**Polar metabolites in the animal-ventral V1 blastomere of 8-cell Xenopus laevis embryos (capillary electrophoresis MS, positive ion mode)**

About 10 nL of cytoplasm was drawn by microcapillary from the identified animal-ventral (V1) cell of live 8-cell frog embryos. The cell was picked out by its position and pigmentation using established fate maps. Small molecules were extracted in cold methanol and acetonitrile and separated by capillary electrophoresis coupled to electrospray mass spectrometry. This page covers compounds detected as cations.

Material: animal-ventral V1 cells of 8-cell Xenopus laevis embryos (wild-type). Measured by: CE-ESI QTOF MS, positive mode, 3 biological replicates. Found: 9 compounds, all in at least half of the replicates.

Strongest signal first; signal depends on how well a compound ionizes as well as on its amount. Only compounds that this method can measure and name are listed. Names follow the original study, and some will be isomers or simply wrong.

1. Glutamic acid
2. Guanine
3. Hypoxanthine
4. Aspartic acid
5. Glutamine
6. Arginine
7. Lysine
8. Hydroxyproline
9. Pyridoxal

The list is dominated by amino acids, led by glutamate, together with the purine bases guanine and hypoxanthine. Arginine and hydroxyproline are also detected, which fits the study's emphasis on arginine–proline metabolism. Signal intensity depends strongly on how well each compound ionizes, so ranks across different compounds are only a rough guide to amount.